Cupriavidus metallidurans pstS – Phosphate-binding protein PstS [Q1LLB2]

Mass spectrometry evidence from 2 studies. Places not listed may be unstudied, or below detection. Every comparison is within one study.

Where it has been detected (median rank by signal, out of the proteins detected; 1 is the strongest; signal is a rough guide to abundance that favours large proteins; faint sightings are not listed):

- cultured cells | rank 500 of 1900 (2 studies, 5 to 1000)

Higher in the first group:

- Cupriavidus metallidurans CH34 cells in mineral water; copper (24 h) vs untreated: 2.3× (n=3)
- Cupriavidus metallidurans CH34 cells in mineral water; copper (5 days) vs untreated: 8.7× (n=3)
- Cupriavidus metallidurans CH34 cells in mineral water; copper ions (2 days) vs untreated: 2.5× (n=3)
- Cupriavidus metallidurans CH34 cells in mineral water; copper ions (3 days) vs untreated: 2× (n=3)